PF3D7_0714500 Transcription elongation factor s-II, putative, Plasmodium falciparum

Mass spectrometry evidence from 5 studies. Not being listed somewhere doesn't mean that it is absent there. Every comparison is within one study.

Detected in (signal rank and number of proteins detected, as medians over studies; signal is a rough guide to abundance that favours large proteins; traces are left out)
• stage V gametocytes | rank 700 of 2300 (1 study)
• asexual blood stage (Plasmodium falciparum with Homo sapiens) | rank 1100 of 5900 (1 study)
• cultured cells | rank 1100 of 3800 (2 studies, 970 to 1200)
• gametocytes | rank 1200 of 4300 (1 study)
• cultured cells (Plasmodium falciparum with Homo sapiens) | rank 1800 of 2500 (1 study)

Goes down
• DPL deletion vs wild type, day 12 — Plasmodium falciparum IGP2 gametocytes in cultured human red blood cells — 2.1x (n=4)